# LOC106560589, Histidine-rich glycoprotein-like, Salmo salar

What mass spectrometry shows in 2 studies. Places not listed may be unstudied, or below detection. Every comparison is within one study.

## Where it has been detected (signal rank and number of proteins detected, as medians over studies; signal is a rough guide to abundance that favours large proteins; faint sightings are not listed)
  pituitary gland	#95 of 9400 (1 study)
  telencephalon	#310 of 9700 (1 study)
  medulla oblongata	#400 of 9100 (1 study)
  optic tectum	#430 of 9400 (1 study)
  cerebellum	#500 of 9300 (1 study)
  foodcrust	#90 of 190 (1 study)